**nipbla, Nipped-B-like protein A, Danio rerio**

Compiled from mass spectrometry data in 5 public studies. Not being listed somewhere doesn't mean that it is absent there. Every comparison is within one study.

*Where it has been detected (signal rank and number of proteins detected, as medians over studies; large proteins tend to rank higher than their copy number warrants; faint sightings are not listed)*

• gastrointestinal tract: rank 610 of 1700 (1 study)
• retina: rank 920 of 1300 (1 study)
• larval trunk: rank 3100 of 5700 (1 study)
• embryo: rank 4000 of 7700 (1 study)
• PAC2 cells: rank 3800 of 6400 (1 study)